**RING-box protein 2 (Rnf7) in Mus musculus**

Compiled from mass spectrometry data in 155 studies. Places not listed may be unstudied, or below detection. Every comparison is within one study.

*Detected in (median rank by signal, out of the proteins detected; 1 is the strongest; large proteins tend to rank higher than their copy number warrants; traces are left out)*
- gastrocnemius muscle: no. 1200 of 4100 (3 studies, 1000 to 1700)
- testis: no. 1900 of 8400 (3 studies, 1600 to 3100)
- primary myoblasts: no. 1600 of 6000 (1 study)
- cardiac outflow tract: no. 1700 of 6200 (1 study)
- morula: no. 1300 of 3300 (1 study)
- nucleus accumbens: no. 1700 of 5400 (1 study)
- glomerulus: no. 2000 of 7400 (2 studies, 1300 to 2800)
- thymus: no. 2200 of 8000 (1 study)
- lymph node T cells: no. 2100 of 7000 (1 study)
- retina: no. 2200 of 7300 (3 studies, 1300 to 3700)
- thoracic aorta: no. 2500 of 7900 (1 study)
- brain: no. 2500 of 6700 (7 studies, 900 to 6300)
- heart: no. 2200 of 4900 (6 studies, 1500 to 2300)
- tibialis anterior muscle: no. 1700 of 3000 (1 study)
- soleus muscle: no. 2200 of 4700 (2 studies, 1500 to 2800)
- spleen: no. 2900 of 8300 (3 studies, 2600 to 5100)
- round spermatids: no. 2500 of 6100 (2 studies, 1600 to 3400)
- mammary tumor cells: no. 1700 of 2700 (1 study)
- GT1-7 cells: no. 2100 of 3700 (1 study)
- IMG microglial cells: no. 3100 of 8100 (1 study)
- skeletal muscle: no. 2300 of 4600 (5 studies, 730 to 3200)
- neural retina: no. 2700 of 6200 (2 studies, 2400 to 3100)
- stomach: no. 3100 of 8000 (2 studies, 2900 to 3400)
- lung: no. 3100 of 7900 (5 studies, 1900 to 4400)
- left ventricle: no. 2500 of 5100 (2 studies, 2200 to 2800)
- microglia: no. 2900 of 6500 (4 studies, 2400 to 4400)
- kidney glomerulus: no. 3400 of 8800 (1 study)
- BV-2 cells: no. 3300 of 8100 (1 study)
- hypothalamus: no. 3100 of 6700 (2 studies, 3000 to 3100)
- bone marrow-derived macrophages: no. 3000 of 6200 (3 studies, 1800 to 4200)
- right ventricle: no. 2700 of 5100 (1 study)
- ovary: no. 3100 of 6900 (2 studies, 2300 to 4000)
- retinal progenitor cells: no. 2600 of 4700 (1 study)
- calvarial osteoblasts: no. 2700 of 4800 (1 study)
- fibroblasts: no. 2700 of 4800 (1 study)
- embryonic fibroblasts: no. 3300 of 6900 (7 studies, 2300 to 4600)
- mast cells: no. 3200 of 6600 (1 study)
- immortalized bone marrow-derived macrophages: no. 2800 of 4900 (2 studies, 2100 to 3600)
- hippocampal neurons: no. 3600 of 8000 (1 study)
- subcutaneous adipose tissue: no. 3200 of 6200 (2 studies, 2300 to 4200)
- somites: no. 3600 of 7500 (1 study)
- embryonic stem cells: no. 2900 of 5100 (14 studies, middle half 2700 to 3200)
- blastocyst: no. 2700 of 4200 (1 study)
- anterior presomitic mesoderm: no. 3600 of 7500 (1 study)
- embryo: no. 3200 of 5700 (1 study)
- posterior presomitic mesoderm: no. 3600 of 7400 (1 study)
- intestine: no. 3800 of 7800 (2 studies, 3600 to 4000)
- corpus callosum: no. 3100 of 5100 (2 studies, 2100 to 4000)
- spinal cord stem cell cultures: no. 3800 of 7700 (1 study)
- preCFU-E bone marrow progenitors: no. 2900 of 4400 (1 study)
- splenic red pulp macrophages: no. 3500 of 6400 (1 study)
- brain endothelial cells: no. 3100 of 4900 (2 studies, 2900 to 3200)
- preMegE bone marrow progenitors: no. 2900 of 4200 (1 study)
- colon: no. 4300 of 9400 (2 studies, 3900 to 4700)
- striatum: no. 3600 of 6500 (3 studies, 3200 to 3600)
- brown adipose tissue: no. 3500 of 6300 (2 studies, 2900 to 4200)
- left atrium: no. 3300 of 5500 (1 study)
- small intestine: no. 3700 of 6900 (1 study)
- CD8+ T cells: no. 3900 of 7400 (4 studies, 3300 to 4300)
- visceral adipose tissue: no. 3600 of 6400 (2 studies, 2700 to 4500)
- hippocampus: no. 3400 of 5500 (9 studies, middle half 2600 to 3800)
- cancer-associated fibroblasts: no. 3400 of 5500 (1 study)
- muscle stem cells: no. 3800 of 6900 (1 study)
- RAW264.7 cells: no. 3300 of 5300 (3 studies, 2600 to 3700)
- peritoneal macrophages: no. 3800 of 6800 (1 study)
- glomeruli: no. 4600 of 9700 (1 study)
- liver: no. 4000 of 7400 (7 studies, 2800 to 4900)
- right atrium: no. 3500 of 5500 (1 study)
- cardiomyocytes: no. 3500 of 5500 (1 study)
- gonadal white adipocytes: no. 4200 of 7600 (1 study)
- small cell lung cancer cells: no. 3600 of 5700 (1 study)
- tenocytes: no. 3800 of 6200 (1 study)
- bEnd.3 cells: no. 3600 of 5300 (2 studies, 3300 to 3800)
- cerebral cortex: no. 4100 of 6900 (4 studies, 3000 to 4800)
- gastruloids: no. 3700 of 5500 (1 study)
- CD4+ T cells: no. 4200 of 7100 (5 studies, 2700 to 4700)
- J774A.1 cells: no. 3900 of 5900 (1 study)
- thalamus: no. 4700 of 8800 (1 study)
- cultured microglia: no. 4300 of 7000 (1 study)
- subcutaneous white adipose tissue: no. 4500 of 6900 (2 studies, 3300 to 5600)
- MutuDC cells: no. 4400 of 6400 (1 study)
- pancreatic cancer cells: no. 4600 of 7100 (1 study)
- blood progenitor cells: no. 5000 of 8300 (1 study)
- T cells: no. 4800 of 7400 (1 study)
- dorsal root ganglion: no. 5200 of 8800 (2 studies, 4600 to 5800)
- cytotoxic T cells: no. 4700 of 6800 (3 studies, 3600 to 4700)
- pluripotent stem cells: no. 4800 of 7000 (1 study)

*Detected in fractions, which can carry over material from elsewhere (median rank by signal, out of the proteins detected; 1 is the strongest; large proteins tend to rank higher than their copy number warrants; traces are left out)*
- mesothelial cells, cytosol: no. 990 of 4200 (1 study)
- small intestinal epithelial cells, cytosol: no. 1400 of 4900 (1 study)

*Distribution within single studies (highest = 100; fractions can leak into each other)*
- microglia 100, BV-2 cells 55, cultured microglia 30
- cerebellum 100, olfactory bulb 90, frontal cortex 79, tectum 76, down to septum 47

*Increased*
- primary B cells from mouse lymph nodes; activated vs naive: 1.6-fold (n=3)
- blastocysts from C57BL/6J female x PWK/PhJ male mice, cultured in vitro from 8-cell embryos vs full-grown oocytes of C57BL/6J female mice; blastocyst vs full-grown oocyte: quantified only in Blastocyst (n=2)
- primary CD4+ T cells from mice transduced with an empty vector; CD3/CD28 activation for 24 h vs non-stimulated, empty vector: 1.7-fold (n=4)
- primary CD4+ T cells from mice transduced with an empty vector; CD3/CD28 activation for 48 h vs non-stimulated, empty vector: 1.9-fold (n=4)
- mouse embryonic stem cell-derived gastruloids; 120 h vs 0 h: 1.6-fold (n=3)
- mouse oocytes and preimplantation embryos; late 2-cell embryo vs late 1-cell embryo: quantified only in late 2-cell (n=3)
- cytoplasmic fraction of livers from 3-month-old C57BL/6 mice; hepatocyte-specific Atg7 knockout vs control: 2.1-fold
- sorted male germ cells from mouse testis; round spermatids vs late diplotene spermatocytes: 1.7-fold (n=3)

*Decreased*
- L3-5 dorsal root ganglia of 12-week-old male mice; spared nerve injury vs sham, 14 days after surgery: 1.7-fold (n=5)
- immortalized mouse embryonic fibroblasts; Lonp1 siRNA knockdown (48 h) vs non-targeting siRNA: quantified only in control (n=3)
- mouse embryonic stem cells (E14TG2a) differentiated towards epiblast-like cells; 72 h of epiblast-like cell induction vs untreated: 1.6-fold (n=4)
- mouse E14Tg2a embryonic stem cells; 2iL to serum/LIF for 3 days vs 2iL: 1.7-fold (n=3)
- mouse E14Tg2a embryonic stem cells; CHIR99021 only (PD0325901 withdrawn) for 1 day vs 2iL: 2-fold (n=3)
- mouse E14Tg2a embryonic stem cells; CHIR99021 only (PD0325901 withdrawn) for 3 days vs 2iL: 2.1-fold (n=3)
- mouse E14Tg2a embryonic stem cells; PD0325901 only (CHIR99021 withdrawn) for 3 days vs 2iL: 2-fold (n=3)
- medium conditioned for 24 h by gonadal white adipose tissue adipocytes from high-fat-diet-fed mice; medium from Atg7 knockout adipocytes vs medium from wild type adipocytes, both on high-fat diet: 1.5-fold (n=4)
- intestinal epithelial cells isolated from the colon of mice; wild-type Citrobacter rodentium infection vs uninfected: 1.6-fold (n=2)
- oocytes isolated from mouse ovaries; postnatal day 15 vs day 10: 2-fold (n=6)
- sorted male germ cells from mouse testis; early diplotene vs late pachytene spermatocytes: 1.6-fold (n=3)

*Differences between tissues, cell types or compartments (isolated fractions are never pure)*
- heart tissue of mice; right atrium vs right ventricle: 1.9-fold lower (n=3)

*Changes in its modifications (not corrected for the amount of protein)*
- S14 phosphorylation (Q9WTZ1): mouse 3T3-L1 adipocytes differentiated in culture; antimycin A vs untreated, both insulin-stimulated: 3-fold lower (n=4)
- S15 phosphorylation (Q9WTZ1): mouse 3T3-L1 adipocytes differentiated in culture; TNF vs untreated, both insulin-stimulated: 10-fold lower (n=4)
- S15 phosphorylation (Q9WTZ1): mouse 3T3-L1 adipocytes differentiated in culture; antimycin A vs untreated, both insulin-stimulated: 4.5-fold lower (n=4)